Title: COL1A1 – Collagen alpha-1(I) chain in Canis lupus

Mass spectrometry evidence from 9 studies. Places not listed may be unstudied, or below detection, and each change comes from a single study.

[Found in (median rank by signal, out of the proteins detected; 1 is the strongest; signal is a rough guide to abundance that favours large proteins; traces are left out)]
* mammary gland stroma [rank 1 of 160 (1 study)]
* bone [rank 2 of 110 (1 study)]
* palaeofaeces [rank 11 of 33 (1 study)]
* mammary tumor [rank 160 of 2000 (1 study)]
* cerebrospinal fluid [rank 130 of 1000 (1 study)]
* endothelial colony-forming cells [rank 4400 of 7200 (1 study)]

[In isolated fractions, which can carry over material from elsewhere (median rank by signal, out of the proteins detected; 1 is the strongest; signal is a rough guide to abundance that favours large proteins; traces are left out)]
* adipose-derived mesenchymal stem cells, culture medium [rank 1 of 400 (1 study)]
* bone marrow mesenchymal stem cells, culture medium [rank 4 of 560 (1 study)]
* cerebrospinal fluid, extracellular vesicles [rank 14 of 1300 (1 study)]
* cerebrospinal fluid, SEC fraction 4 [rank 16 of 1100 (1 study)]
* cerebrospinal fluid, SEC fraction 5 [rank 85 of 1200 (1 study)]
* dog uterine stromal cells, extracellular vesicles [rank 200 of 2200 (1 study)]
* cerebrospinal fluid, depleted of abundant proteins [rank 170 of 1100 (1 study)]

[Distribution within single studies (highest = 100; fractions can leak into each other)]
* fractions of cerebrospinal fluid: extracellular vesicles 100, SEC fraction 4 91, SEC fraction 5 10, whole 10, down to depleted of abundant proteins 4

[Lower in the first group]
* laser-capture microdissected stroma of canine simple mammary carcinoma tissue; cancer-associated stroma vs matched normal stroma: 6.6-fold (n=14)

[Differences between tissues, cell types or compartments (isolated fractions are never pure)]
* pooled cerebrospinal fluid from dogs; SEC fraction 3 (EV-enriched) vs intact CSF: 12-fold higher (n=3)
* pooled cerebrospinal fluid from dogs; SEC fraction 3 vs SEC fraction 5: 6.9-fold higher (n=3)